dapL LL-diaminopimelate aminotransferase in Methanococcus maripaludis

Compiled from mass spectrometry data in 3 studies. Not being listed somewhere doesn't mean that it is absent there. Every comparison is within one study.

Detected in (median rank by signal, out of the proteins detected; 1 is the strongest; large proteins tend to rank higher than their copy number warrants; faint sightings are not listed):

- cultured cells [rank 190 of 730 (3 studies, 120 to 420)]
- cultured cells (Methanococcus maripaludis with Desulfovibrio vulgaris) [rank 770 of 3000 (1 study)]

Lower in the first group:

- HR2 coculture sample 300 vs ancestral coculture [syntrophic coculture of Methanococcus maripaludis and Desulfovibrio vulgaris]: 2.6× (n=5)
- HR2 coculture sample 1000 vs ancestral coculture [syntrophic coculture of Methanococcus maripaludis and Desulfovibrio vulgaris]: 7.3× (n=5)